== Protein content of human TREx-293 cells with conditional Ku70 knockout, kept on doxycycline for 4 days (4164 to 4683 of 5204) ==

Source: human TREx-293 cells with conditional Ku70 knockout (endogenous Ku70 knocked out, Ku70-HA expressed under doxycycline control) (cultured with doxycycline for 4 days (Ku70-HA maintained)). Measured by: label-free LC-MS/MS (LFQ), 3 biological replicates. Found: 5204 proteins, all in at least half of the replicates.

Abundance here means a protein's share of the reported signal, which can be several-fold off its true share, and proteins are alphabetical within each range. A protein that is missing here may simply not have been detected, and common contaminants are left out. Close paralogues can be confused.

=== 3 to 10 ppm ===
- Acetoacetyl-CoA synthetase (AACS)
- Mth938 domain-containing protein (AAMDC)
- 4-aminobutyrate aminotransferase, mitochondrial (ABAT)
- Putative protein-lysine deacylase ABHD14B (ABHD14B)
- Phosphatidylserine lipase ABHD16A (ABHD16A)
- Abl interactor 2 (ABI2)
- Tyrosine-protein kinase ABL1 (ABL1)
- Tyrosine-protein kinase ABL2 (ABL2)
- Actin-binding LIM protein 1 (ABLIM1)
- Actin-related protein 5 (ACTR5)
- Adhesion G protein-coupled receptor L2 (ADGRL2)
- 2-aminoethanethiol dioxygenase (ADO)
- N(4)-(beta-N-acetylglucosaminyl)-L-asparaginase (AGA)
- 1-acyl-sn-glycerol-3-phosphate acyltransferase beta (AGPAT2)
- 1-acyl-sn-glycerol-3-phosphate acyltransferase epsilon (AGPAT5)
- Adenosylhomocysteinase 3 (AHCYL2)
- Ferroptosis suppressor protein 1 (AIFM2)
- Dol-P-Glc:Glc(2)Man(9)GlcNAc(2)-PP-Dol alpha-1,2-glucosyltransferase (ALG10B/ALG10)
- Alpha-1,3/1,6-mannosyltransferase ALG2 (ALG2)
- Dol-P-Man:Man(5)GlcNAc(2)-PP-Dol alpha-1,3-mannosyltransferase (ALG3)
- Alpha-1,2-mannosyltransferase ALG9 (ALG9)
- Alpha-ketoglutarate-dependent dioxygenase alkB homolog 4 (ALKBH4)
- Ankyrin repeat domain-containing protein 13A (ANKRD13A)
- AP-3 complex subunit mu-2 (AP3M2)
- Gamma-secretase subunit APH-1A (APH1A)
- Apolipoprotein L2 (APOL2)
- Brefeldin A-inhibited guanine nucleotide-exchange protein 3 (ARFGEF3)
- Arfaptin-2 (ARFIP2)
- Arginase-2, mitochondrial (ARG2)
- Rho GTPase-activating protein 18 (ARHGAP18)
- Rho GTPase-activating protein 19 (ARHGAP19)
- Rho guanine nucleotide exchange factor 12 (ARHGEF12)
- Rho guanine nucleotide exchange factor 18 (ARHGEF18)
- AT-rich interactive domain-containing protein 1B (ARID1B)
- ADP-ribosylation factor-like protein 2-binding protein (ARL2BP)
- ADP-ribosylation factor-like protein 6 (ARL6)
- ADP-ribosylation factor-like protein 6-interacting protein 1 (ARL6IP1)
- Sarcoplasmic/endoplasmic reticulum calcium ATPase regulator ARLN (ARLN)
- Armadillo repeat-containing X-linked protein 3 (ARMCX3)
- Arrestin domain-containing protein 1 (ARRDC1)
- Protein ARV1 (ARV1)
- Isoaspartyl peptidase/L-asparaginase (ASRGL1)
- Autophagy-related protein 16-1 (ATG16L1)
- Autophagy-related protein 2 homolog A (ATG2A)
- Sodium/potassium-transporting ATPase subunit alpha-3 (ATP1A3)
- Beta-2-microglobulin (B2M)
- Beta-1,3-glucosyltransferase (B3GLCT)
- Beta-1,4-glucuronyltransferase 1 (B4GAT1)
- BAG family molecular chaperone regulator 1 (BAG1)
- Bcl-2-like protein 12 (BCL2L12)
- Breakpoint cluster region protein (BCR)
- Biogenesis of lysosome-related organelles complex 1 subunit 2 (BLOC1S2)
- Biogenesis of lysosome-related organelles complex 1 subunit 3 (BLOC1S3)
- Polycomb complex protein BMI-1 (BMI1)
- BCL2/adenovirus E1B 19 kDa protein-interacting protein 2 (BNIP2)
- BolA-like protein 1 (BOLA1)
- BLOC-1-related complex subunit 5 (BORCS5)
- Bisphosphoglycerate mutase (BPGM)
- Serine hydrolase BPHL (BPHL)
- BRCA1-associated protein (BRAP)
- BTB/POZ domain-containing protein 2 (BTBD2)
- UPF0449 protein C19orf25 (C19orf25)
- Ashwin (C2orf49)
- Caspase activity and apoptosis inhibitor 1 (CAAP1)
- Cell adhesion molecule 4 (CADM4)
- Calcium-binding and coiled-coil domain-containing protein 2 (CALCOCO2)
- Calcium/calmodulin-dependent protein kinase type II subunit gamma (CAMK2G)
- Calmodulin-regulated spectrin-associated protein 1 (CAMSAP1)
- Calmodulin-regulated spectrin-associated protein 2 (CAMSAP2)
- Calmodulin-regulated spectrin-associated protein 3 (CAMSAP3)
- Soluble calcium-activated nucleotidase 1 (CANT1)
- Capping protein, Arp2/3 and myosin-I linker protein 2 (CARMIL2)
- Caspase-6 (CASP6)
- E3 ubiquitin-protein ligase Hakai (CBLL1)
- Chromobox protein homolog 2 (CBX2)
- Girdin (CCDC88A)
- Coiled-coil domain-containing protein 9 (CCDC9)
- CD276 antigen (CD276)
- M-phase inducer phosphatase 3 (CDC25C)
- Cyclin-dependent kinase 16 (CDK16)
- Chromodomain Y-like protein (CDYL)
- Centrosomal protein of 131 kDa (CEP131)
- Chromodomain-helicase-DNA-binding protein 2 (CHD2)
- Rab proteins geranylgeranyltransferase component A 1 (CHM)
- Rab proteins geranylgeranyltransferase component A 2 (CHML)
- Charged multivesicular body protein 6 (CHMP6)
- Carbohydrate sulfotransferase 14 (CHST14)
- Chromosome transmission fidelity protein 18 homolog (CHTF18)
- Cytosolic iron-sulfur assembly component 2A (CIAO2A)
- Cytosolic iron-sulfur assembly component 3 (CIAO3)
- Cyclin-dependent kinase 2-interacting protein (CINP)
- Calmegin (CLGN)
- Claspin (CLSPN)
- Metal transporter CNNM3 (CNNM3)
- Conserved oligomeric Golgi complex subunit 3 (COG3)
- COMM domain-containing protein 1 (COMMD1)
- COMM domain-containing protein 5 (COMMD5)
- Ubiquinone biosynthesis O-methyltransferase, mitochondrial (COQ3)
- Cytochrome c oxidase assembly protein COX20, mitochondrial (COX20)
- CREB-regulated transcription coactivator 2 (CRTC2)
- Alpha-catulin (CTNNAL1)
- CTTNBP2 N-terminal-like protein (CTTNBP2NL)
- Cytoplasmic tRNA 2-thiolation protein 2 (CTU2)
- CWF19-like protein 2 (CWF19L2)
- Uncharacterized protein CXorf38 (CXorf38)
- Transmembrane reductase CYB561D2 (CYB561D2)
- Dachshund homolog 1 (DACH1)
- Diacylglycerol lipase-beta (DAGLB)
- Death-associated protein kinase 3 (DAPK3)
- Dynactin subunit 6 (DCTN6)
- Putative ATP-dependent DNA helicase DDX11-like protein 8 (DDX11L8/DDX11)
- ATP-dependent RNA helicase DDX19B (DDX19B)
- Probable ATP-dependent RNA helicase DDX28 (DDX28)
- Protein DENND6A (DENND6A)
- Deubiquitinase DESI2 (DESI2)
- DNA methyltransferase 1-associated protein 1 (DMAP1)
- Mitochondrial import inner membrane translocase subunit TIM14 (DNAJC19)
- Dynamin-1 (DNM1)
- Dedicator of cytokinesis protein 1 (DOCK1)
- Ribonuclease 3 (DROSHA)
- Kinetochore-associated protein DSN1 homolog (DSN1)
- Denticleless protein homolog (DTL)
- Dystrobrevin alpha (DTNA/DTNB)
- tRNA-dihydrouridine(20) synthase [NAD(P)+]-like (DUS2)
- Dual specificity tyrosine-phosphorylation-regulated kinase 1A (DYRK1A)
- E2F-associated phosphoprotein (EAPP)
- ER degradation-enhancing alpha-mannosidase-like protein 3 (EDEM3)
- Selenocysteine-specific elongation factor (EEFSEC)
- Ephrin-B1 (EFNB1)
- Histone-lysine N-methyltransferase EHMT2 (EHMT2)
- Eukaryotic translation initiation factor 4E transporter (EIF4ENIF1)
- RNA polymerase II elongation factor ELL (ELL)
- Very long chain fatty acid elongase 1 (ELOVL1)
- Very long chain fatty acid elongase 7 (ELOVL7)
- ER membrane protein complex subunit 10 (EMC10)
- ER membrane protein complex subunit 8 (EMC8)
- ER membrane protein complex subunit 9 (EMC9)
- DNA excision repair protein ERCC-1 (ERCC1)
- General transcription and DNA repair factor IIH helicase subunit XPD (ERCC2)
- DNA repair endonuclease XPF (ERCC4)
- DNA excision repair protein ERCC-6 (ERCC6)
- Glutamate-rich protein 1 (ERICH1)
- Protein phosphatase EYA3 (EYA3)
- Histone-lysine N-methyltransferase EZH2 (EZH2)
- Protein FAM107B (FAM107B)
- Protein FAM114A2 (FAM114A2)
- Protein FAM118B (FAM118B)
- Constitutive coactivator of peroxisome proliferator-activated receptor gamma (FAM120B)
- Soluble lamin-associated protein of 75 kDa (FAM169A)
- Glycosaminoglycan xylosylkinase (FAM20B)
- Protein FAM32A (FAM32A)
- Protein FAM83D (FAM83D)
- F-box only protein 17 (FBXO17)
- F-box only protein 3 (FBXO3)
- F-box only protein 30 (FBXO30)
- F-box/WD repeat-containing protein 11 (FBXW11/BTRC)
- Tyrosine-protein kinase Fer (FER)
- Choline/ethanolamine transporter FLVCR1 (FLVCR1)
- Ketosamine-3-kinase (FN3KRP)
- Formin-binding protein 1 (FNBP1)
- Protein farnesyltransferase subunit beta (FNTB)
- Forkhead box protein O3 (FOXO3)
- Forkhead box protein P1 (FOXP1)
- Protein FRA10AC1 (FRA10AC1)
- Gamma-aminobutyric acid receptor-associated protein (GABARAP/GABARAPL1)
- Transcription factor GATA-6 (GATA6)
- Glutamyl-tRNA(Gln) amidotransferase subunit B, mitochondrial (GATB)
- Glutamine amidotransferase-like class 1 domain-containing protein 1 (GATD1)
- GRIP and coiled-coil domain-containing protein 1 (GCC1)
- Ganglioside-induced differentiation-associated protein 2 (GDAP2)
- Gem-associated protein 8 (GEMIN8)
- Ribosome-releasing factor 2, mitochondrial (GFM2)
- Vitamin K-dependent gamma-carboxylase (GGCX)
- Gap junction alpha-1 protein (GJA1)
- Glutamine synthetase (GLUL)
- Guanine nucleotide-binding protein G(I)/G(S)/G(O) subunit gamma-10 (GNG10)
- Glucosamine-6-phosphate deaminase 2 (GNPDA2)
- Golgi phosphoprotein 3-like (GOLPH3L)
- Vesicle transport protein GOT1B (GOLT1B)
- Golgi reassembly-stacking protein 1 (GORASP1)
- Glycerol-3-phosphate acyltransferase 4 (GPAT4)
- G patch domain-containing protein 11 (GPATCH11)
- Vasculin (GPBP1)
- GPN-loop GTPase 3 (GPN3)
- Alanine aminotransferase 2 (GPT2)
- Genetic suppressor element 1 (GSE1)
- Transcription initiation factor IIA subunit 2 (GTF2A2)
- Transcription initiation factor IIE subunit beta (GTF2E2)
- Translation factor GUF1, mitochondrial (GUF1)
- Beta-glucuronidase (GUSB)
- Glucoside xylosyltransferase 1 (GXYLT1)
- Histone H1.0 (H1-0)
- Very-long-chain (3R)-3-hydroxyacyl-CoA dehydratase 2 (HACD2)
- Histidine--tRNA ligase, mitochondrial (HARS2)
- HAUS augmin-like complex subunit 2 (HAUS2)
- Holocytochrome c-type synthase (HCCS)
- Guanosine-3',5'-bis(diphosphate) 3'-pyrophosphohydrolase MESH1 (HDDC3)
- Probable E3 ubiquitin-protein ligase HECTD4 (HECTD4)
- Probable E3 ubiquitin-protein ligase HERC4 (HERC4)
- E3 ISG15--protein ligase HERC5 (HERC5)
- 3-hydroxy-3-methylglutaryl-coenzyme A reductase (HMGCR)
- Homer protein homolog 1 (HOMER1)
- GTPase HRas (HRAS)
- Inactive hydroxysteroid dehydrogenase-like protein 1 (HSDL1)
- Protein HTATIP2 (HTATIP2)
- Intraflagellar transport protein 20 homolog (IFT20)
- Intraflagellar transport protein 22 homolog (IFT22)
- Inhibitor of growth protein 5 (ING5)
- Phosphatidylinositol 3,4,5-trisphosphate 5-phosphatase 2 (INPPL1)
- Integrator complex subunit 2 (INTS2)
- Integrator complex subunit 5 (INTS5)
- Integrator complex subunit 6 (INTS6)
- Integrator complex subunit 9 (INTS9)
- Probable E3 ubiquitin-protein ligase IRF2BPL (IRF2BPL)
- Interferon regulatory factor 3 (IRF3)
- Iron-sulfur cluster assembly enzyme ISCU (ISCU)
- Interferon-stimulated 20 kDa exonuclease-like 2 (ISG20L2)
- Inositol 1,4,5-trisphosphate-gated calcium channel ITPR2 (ITPR2)
- Inositol 1,4,5-trisphosphate receptor-interacting protein (ITPRIP)
- Protein jagunal homolog 1 (JAGN1)
- Tyrosine-protein kinase JAK1 (JAK1)
- BTB/POZ domain-containing protein KCTD3 (KCTD3)
- BTB/POZ domain-containing protein KCTD9 (KCTD9)
- ER lumen protein-retaining receptor 1 (KDELR1)
- 3-ketodihydrosphingosine reductase (KDSR)
- Kelch-like ECH-associated protein 1 (KEAP1)
- Kinase D-interacting substrate of 220 kDa (KIDINS220)
- Kinesin-like protein KIF15 (KIF15)
- Kinesin-like protein KIF1B (KIF1B)
- Histone-lysine N-methyltransferase 2D (KMT2D)
- Protein KTI12 homolog (KTI12)
- LINE-1 retrotransposable element ORF1 protein (L1RE1)
- Trans-3-hydroxy-L-proline dehydratase (L3HYPDH)
- EKC/KEOPS complex subunit LAGE3 (LAGE3)
- Lipid droplet-associated hydrolase (LDAH)
- LIM domain-binding protein 1 (LDB1)
- Leukocyte receptor cluster member 8 (LENG8)
- Protein lin-7 homolog A (LIN7A)
- Lysophosphatidylcholine acyltransferase 2 (LPCAT2)
- Acyl-CoA:lysophosphatidylglycerol acyltransferase 1 (LPGAT1)
- Volume-regulated anion channel subunit LRRC8C (LRRC8C)
- Lipolysis-stimulated lipoprotein receptor (LSR)
- LYR motif-containing protein 4 (LYRM4)
- Macoilin (MACO1)
- ADP-ribose glycohydrolase MACROD1 (MACROD1)
- Melanoma-associated antigen D1 (MAGED1)
- Mitogen-activated protein kinase kinase kinase 20 (MAP3K20)
- Mitogen-activated protein kinase kinase kinase 4 (MAP3K4)
- MAP kinase-activated protein kinase 2 (MAPKAPK2)
- Protein max (MAX)
- Protein MCM10 homolog (MCM10)
- Mediator of RNA polymerase II transcription subunit 10 (MED10)
- Mediator of RNA polymerase II transcription subunit 19 (MED19)
- Mediator of RNA polymerase II transcription subunit 28 (MED28)
- Alpha-1,6-mannosyl-glycoprotein 2-beta-N-acetylglucosaminyltransferase (MGAT2)
- E3 ubiquitin-protein ligase MGRN1 (MGRN1)
- MICAL-like protein 1 (MICALL1)
- Mixed lineage kinase domain-like protein (MLKL)
- CDK-activating kinase assembly factor MAT1 (MNAT1)
- DBH-like monooxygenase protein 1 (MOXD1)
- Mpv17-like protein 2 (MPV17L2)
- Large ribosomal subunit protein uL10m (MRPL10)
- Large ribosomal subunit protein bL34m (MRPL34)
- Myocardin-related transcription factor B (MRTFB)
- Protein misato homolog 1 (MSTO1)
- ATP synthase F(0) complex subunit 8 (MT-ATP8)
- NADH-ubiquinone oxidoreductase chain 4 (MT-ND4)
- Translation initiation factor IF-2, mitochondrial (MTIF2)
- Myotubularin-related protein 12 (MTMR12)
- Metaxin-3 (MTX3)
- Diphosphomevalonate decarboxylase (MVD)
- Myeloid-associated differentiation marker (MYADM)
- E3 ubiquitin-protein ligase MYCBP2 (MYCBP2)
- Myeloid differentiation primary response protein MyD88 (MYD88)
- NEDD4-binding protein 1 (N4BP1)
- N-alpha-acetyltransferase 30 (NAA30)
- N-alpha-acetyltransferase 40 (NAA40)
- Nuclear receptor corepressor 1 (NCOR1)
- E3 ubiquitin-protein ligase NEDD4-like (NEDD4L)
- Serine/threonine-protein kinase Nek3 (NEK3)
- Peptide-N(4)-(N-acetyl-beta-glucosaminyl)asparagine amidase (NGLY1)
- Nischarin (NISCH)
- NF-kappa-B inhibitor-interacting Ras-like protein 2 (NKIRAS2)
- NK-tumor recognition protein (NKTR)
- Homeobox protein Nkx-2.4 (NKX2-4/NKX2-1)
- Glycylpeptide N-tetradecanoyltransferase 2 (NMT2)
- Nitric oxide-associated protein 1 (NOA1)
- Nucleolar protein 8 (NOL8)
- Nuclear receptor 2C2-associated protein (NR2C2AP)
- Glucocorticoid receptor (NR3C1)
- Kinetochore-associated protein NSL1 homolog (NSL1)
- Non-structural maintenance of chromosomes element 1 homolog (NSMCE1)
- Non-structural maintenance of chromosomes element 4 homolog A (NSMCE4A)
- 5'(3')-deoxyribonucleotidase, cytosolic type (NT5C)
- Oxidized purine nucleoside triphosphate hydrolase (NUDT1)
- Bis(5'-nucleosyl)-tetraphosphatase [asymmetrical] (NUDT2)
- OCIA domain-containing protein 2 (OCIAD2)
- OTU domain-containing protein 7B (OTUD7B)
- PAX-interacting protein 1 (PAXIP1)
- Protein PAXX (PAXX)
- Pre-B-cell leukemia transcription factor 1 (PBX1)
- Pre-B-cell leukemia transcription factor-interacting protein 1 (PBXIP1)
- Propionyl-CoA carboxylase alpha chain, mitochondrial (PCCA)
- Polycomb group RING finger protein 1 (PCGF1)
- Phosducin-like protein (PDCL)
- p53 apoptosis effector related to PMP-22 (PERP)
- Peroxisomal membrane protein PEX16 (PEX16)
- Prefoldin subunit 4 (PFDN4)
- Glucose 1,6-bisphosphate synthase (PGM2L1)
- Phosphatase and actin regulator 4 (PHACTR4)
- Glucosaminyl-phosphatidylinositol-acyltransferase PIGW (PIGW)
- Phosphatidylinositol 4-phosphate 3-kinase C2 domain-containing subunit alpha (PIK3C2A)
- E3 ubiquitin-protein ligase Praja-2 (PJA2)
- Serine/threonine-protein kinase N3 (PKN3)
- Homeobox protein PKNOX1 (PKNOX1)
- Pleckstrin homology domain-containing family A member 5 (PLEKHA5)
- Protein PML (PML)
- GDP-fucose protein O-fucosyltransferase 2 (POFUT2)
- DNA-directed RNA polymerase II subunit GRINL1A, isoforms 4/5 (POLR2M)
- Proteasome maturation protein (POMP)
- Phosphopantothenoylcysteine decarboxylase (PPCDC)
- Peptidyl-prolyl cis-trans isomerase C (PPIC)
- Protoporphyrinogen oxidase (PPOX)
- E3 ubiquitin-protein ligase PPP1R11 (PPP1R11)
- 5'-AMP-activated protein kinase catalytic subunit alpha-2 (PRKAA2)
- Protein kinase C delta type (PRKCD)
- Serine/threonine-protein kinase D1 (PRKD1)
- Protein arginine N-methyltransferase 7 (PRMT7)
- Major prion protein (PRNP)
- Mitochondrial ribonuclease P catalytic subunit (PRORP)
- Pre-mRNA-splicing factor 18 (PRPF18)
- Prosaposin (PSAP)
- Presenilin-2 (PSEN2)
- Phosphatidylserine synthase 2 (PTDSS2)
- Focal adhesion kinase 1 (PTK2)
- Tyrosine-protein phosphatase non-receptor type 13 (PTPN13)
- Tyrosine-protein phosphatase non-receptor type 2 (PTPN2)
- Receptor-type tyrosine-protein phosphatase F (PTPRF)
- Paxillin (PXN)
- Glutamyl-tRNA(Gln) amidotransferase subunit A, mitochondrial (QRSL1)
- Ras-related protein Rab-11A (RAB11A)
- Ras-related protein Rab-27A (RAB27A)
- Ras-related protein Rab-2B (RAB2B)
- Ras-related protein Rab-31 (RAB31)
- Ras-related protein Rab-38 (RAB38)
- Ras-related protein Rab-8B (RAB8B)
- Rab5 GDP/GTP exchange factor (RABGEF1)
- Ras-related C3 botulinum toxin substrate 3 (RAC3)
- Cell cycle checkpoint protein RAD1 (RAD1)
- RAD51-associated protein 1 (RAD51AP1)
- Ras-related protein Ral-B (RALB)
- Ral GTPase-activating protein subunit alpha-2 (RALGAPA2)
- Ran-binding protein 10 (RANBP10)
- Ran-binding protein 6 (RANBP6)
- Ras-related protein Rap-1A (RAP1A)
- Ras GTPase-activating protein 1 (RASA1)
- Ras GTPase-activating protein nGAP (RASAL2)
- Ribonucleoprotein PTB-binding 2 (RAVER2)
- RNA binding protein fox-1 homolog 2 (RBFOX2/RBFOX1)
- RNA-binding protein 47 (RBM47)
- RNA-binding protein 6 (RBM6)
- RNA-binding protein 7 (RBM7)
- RNA-binding motif, single-stranded-interacting protein 1 (RBMS1/RBMS3)
- RNA-binding protein with multiple splicing (RBPMS)
- Retinol dehydrogenase 13 (RDH13)
- ATP-dependent DNA helicase Q5 (RECQL5)
- Rho-related GTP-binding protein RhoC (RHOC)
- Regulator of MON1-CCZ1 complex (RMC1)
- E3 ubiquitin-protein ligase RNF10 (RNF10)
- E3 ubiquitin-protein ligase RNF113A (RNF113A)
- E3 ubiquitin-protein ligase RNF14 (RNF14)
- Putative RNA polymerase II subunit B1 CTD phosphatase RPAP2 (RPAP2)
- Active regulator of SIRT1 (RPS19BP1)
- Ribonucleoside-diphosphate reductase subunit M2 B (RRM2B)
- Reticulon-1 (RTN1)
- Runt-related transcription factor 1 (RUNX1)
- Sal-like protein 2 (SALL2)
- Scavenger receptor class B member 1 (SCARB1)
- Selenocysteine lyase (SCLY)
- Sodium channel modifier 1 (SCNM1)
- Succinate dehydrogenase cytochrome b560 subunit, mitochondrial (SDHC)
- Succinate dehydrogenase [ubiquinone] cytochrome b small subunit, mitochondrial (SDHD)
- Epimerase family protein SDR39U1 (SDR39U1)
- Signal peptidase complex catalytic subunit SEC11C (SEC11C)
- Protein sel-1 homolog 1 (SEL1L)
- Selenoprotein K (SELENOK)
- Sestrin-2 (SESN2)
- SAGA-associated factor 29 (SGF29)
- SH2 domain-containing protein 4A (SH2D4A)
- Endophilin-A1 (SH3GL2)
- SHC-transforming protein 1 (SHC1)
- NAD-dependent protein deacetylase sirtuin-1 (SIRT1)
- Ski oncogene (SKI)
- Solute carrier family 12 member 4 (SLC12A4)
- Neutral amino acid transporter A (SLC1A4)
- Proton-coupled zinc antiporter SLC30A5 (SLC30A5)
- Glucose-6-phosphate exchanger SLC37A4 (SLC37A4)
- Sodium bicarbonate cotransporter 3 (SLC4A7)
- High affinity cationic amino acid transporter 1 (SLC7A1)
- Sarcolemmal membrane-associated protein (SLMAP)
- Nonsense-mediated mRNA decay factor SMG7 (SMG7)
- Sorting nexin-30 (SNX30)
- Spastin (SPAST)
- Spermatogenesis-associated serine-rich protein 2 (SPATS2)
- Kunitz-type protease inhibitor 2 (SPINT2)
- Sepiapterin reductase (SPR)
- Sulfide:quinone oxidoreductase, mitochondrial (SQOR)
- Proto-oncogene tyrosine-protein kinase Src (SRC)
- Serum response factor-binding protein 1 (SRFBP1)
- SLIT-ROBO Rho GTPase-activating protein 2 (SRGAP2)
- Afadin- and alpha-actinin-binding protein (SSX2IP)
- StAR-related lipid transfer protein 7, mitochondrial (STARD7)
- STING ER exit protein (STEEP1)
- Serine/threonine-protein kinase 24 (STK24)
- Serine/threonine-protein kinase 3 (STK3)
- Striatin-interacting protein 1 (STRIP1)
- Syntaxin-6 (STX6)
- Syntaxin-8 (STX8)
- Suppressor of fused homolog (SUFU)
- E3 ubiquitin-protein ligase synoviolin (SYVN1)
- Transcription initiation factor TFIID subunit 4 (TAF4)
- Serine/threonine-protein kinase TAO2 (TAOK2)
- Serine/threonine-protein kinase TAO3 (TAOK3)
- Threonine--tRNA ligase 2, cytoplasmic (TARS3)
- Protein TASOR (TASOR)
- Deoxyribonuclease TATDN1 (TATDN1)
- Tax1-binding protein 3 (TAX1BP3)
- TBC1 domain family member 5 (TBC1D5)
- TBC1 domain family member 9B (TBC1D9B)
- Ribosome quality control complex subunit TCF25 (TCF25)
- Tyrosyl-DNA phosphodiesterase 2 (TDP2)
- Transcription elongation factor, mitochondrial (TEFM)
- Transcription factor AP-4 (TFAP4)
- Dimethyladenosine transferase 1, mitochondrial (TFB1M)
- Probable tRNA(His) guanylyltransferase (THG1L)
- Thymocyte nuclear protein 1 (THYN1)
- Serine/threonine-protein kinase tousled-like 2 (TLK2)
- Transmembrane 9 superfamily member 1 (TM9SF1)
- Transmembrane emp24 domain-containing protein 3 (TMED3)
- Transmembrane protein 115 (TMEM115)
- Transmembrane protein 181 (TMEM181)
- Transmembrane protein 222 (TMEM222)
- Transmembrane protein 242 (TMEM242)
- Transmembrane protein 245 (TMEM245)
- Cell cycle control protein 50A (TMEM30A)
- Transmembrane protein 41A (TMEM41A)
- Trimethyllysine dioxygenase, mitochondrial (TMLHE)
- Thiol S-methyltransferase TMT1B (TMT1B)
- Transmembrane and ubiquitin-like domain-containing protein 2 (TMUB2)
- Thioredoxin-related transmembrane protein 4 (TMX4)
- Tumor necrosis factor receptor superfamily member 10B (TNFRSF10B)
- TOM1-like protein 2 (TOM1L2)
- Mitochondrial import receptor subunit TOM7 homolog (TOMM7)
- Torsin-1B (TOR1B)
- Torsin-2A (TOR2A)
- Tropomyosin alpha-1 chain (TPM1)
- TraB domain-containing protein (TRABD)
- TNF receptor-associated factor 6 (TRAF6)
- Trafficking protein particle complex subunit 1 (TRAPPC1)
- Trafficking protein particle complex subunit 11 (TRAPPC11)
- Trafficking protein particle complex subunit 2B (TRAPPC2B/TRAPPC2)
- Trafficking protein particle complex subunit 4 (TRAPPC4)
- Trafficking protein particle complex subunit 6B (TRAPPC6B)
- Trafficking protein particle complex subunit 8 (TRAPPC8)
- Triple functional domain protein (TRIO)
- tRNA-splicing endonuclease subunit Sen34 (TSEN34)
- Tetraspanin-3 (TSPAN3)
- Tetratricopeptide repeat protein 33 (TTC33)
- Transcription termination factor 1 (TTF1)
- TELO2-interacting protein 2 (TTI2)
- Gamma-tubulin complex component 6 (TUBGCP6)
- Golgi apparatus membrane protein TVP23 homolog C (TVP23C/TVP23B)
- Thioredoxin domain-containing protein 15 (TXNDC15)
- Ubiquitin-conjugating enzyme E2 H (UBE2H)
- Upstream-binding protein 1 (UBP1)
- E3 ubiquitin-protein ligase UBR1 (UBR1)
- Uridine-cytidine kinase 1 (UCK1)
- UDP-glucose:glycoprotein glucosyltransferase 2 (UGGT2)
- BRCA1-A complex subunit RAP80 (UIMC1)
- Ubiquinol-cytochrome c reductase complex assembly factor 6 (UQCC6)
- Ubiquitin carboxyl-terminal hydrolase 3 (USP3)
- Ubiquitin carboxyl-terminal hydrolase 30 (USP30)
- Probable U3 small nucleolar RNA-associated protein 11 (UTP11)
- Vesicle-associated membrane protein 2 (VAMP2)
- Guanine nucleotide exchange factor VAV2 (VAV2)
- Intermembrane lipid transfer protein VPS13A (VPS13A)
- Vacuolar protein sorting-associated protein 26B (VPS26B)
- Vacuolar protein sorting-associated protein 26C (VPS26C)
- Vacuolar protein sorting-associated protein 37A (VPS37A)
- Vacuolar protein sorting-associated protein 41 homolog (VPS41)
- Serine/threonine-protein kinase VRK2 (VRK2)
- Serine/threonine-protein kinase VRK3 (VRK3)
- Vesicle transport through interaction with t-SNAREs homolog 1A (VTI1A)
- Vesicle transport through interaction with t-SNAREs homolog 1B (VTI1B)
- Tryptophan--tRNA ligase, mitochondrial (WARS2)
- WASH complex subunit 3 (WASHC3)
- WD repeat-containing protein 13 (WDR13)
- WD repeat domain phosphoinositide-interacting protein 4 (WDR45)
- WD repeat-containing protein 89 (WDR89)
- WD repeat-containing protein 91 (WDR91)
- Wolframin (WFS1)
- WD repeat-containing protein WRAP73 (WRAP73)
- E3 ubiquitin-protein ligase XIAP (XIAP)
- YEATS domain-containing protein 2 (YEATS2)
- Protein YIPF6 (YIPF6)
- Ubiquitin thioesterase OTU1 (YOD1)
- Protein yippee-like 5 (YPEL5)
- Zinc finger and BTB domain-containing protein 10 (ZBTB10)
- Zinc finger and BTB domain-containing protein 21 (ZBTB21)
- Zinc finger C3HC-type protein 1 (ZC3HC1)
- Palmitoyltransferase ZDHHC6 (ZDHHC6)
- AN1-type zinc finger protein 5 (ZFAND5)
- AN1-type zinc finger protein 6 (ZFAND6)
- E3 ubiquitin-protein ligase ZFP91 (ZFP91)
- Zinc finger CCCH-type with G patch domain-containing protein (ZGPAT)
- Zinc finger protein 280C (ZNF280C)
- Zinc finger protein 574 (ZNF574)
- Zinc finger protein 703 (ZNF703)
- Zinc finger protein 787 (ZNF787)
- Zinc finger HIT domain-containing protein 2 (ZNHIT2)